## CAP2 (Adenylyl cyclase-associated protein), Macaca mulatta

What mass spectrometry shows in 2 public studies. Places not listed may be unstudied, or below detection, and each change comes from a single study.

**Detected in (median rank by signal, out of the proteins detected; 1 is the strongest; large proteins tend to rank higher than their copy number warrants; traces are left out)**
* aortic arch: no. 190 of 4800 (1 study)
* hippocampus: no. 240 of 5800 (1 study)
* frontal pole: no. 250 of 6000 (1 study)
* supramarginal gyrus: no. 250 of 6200 (1 study)
* femoral artery: no. 200 of 3500 (1 study)
* superior temporal gyrus: no. 280 of 6000 (1 study)
* carotid artery: no. 410 of 4500 (1 study)
* dorsolateral prefrontal cortex: no. 220 of 1100 (1 study)
* entorhinal cortex: no. 240 of 1300 (1 study)
* hypothalamus: no. 570 of 6100 (1 study)
* primary visual cortex: no. 260 of 1200 (1 study)
* cecum: no. 660 of 6500 (1 study)
* duodenum: no. 840 of 5900 (1 study)
* facial skin: no. 1700 of 3400 (1 study)
* skin of back: no. 2200 of 5300 (1 study)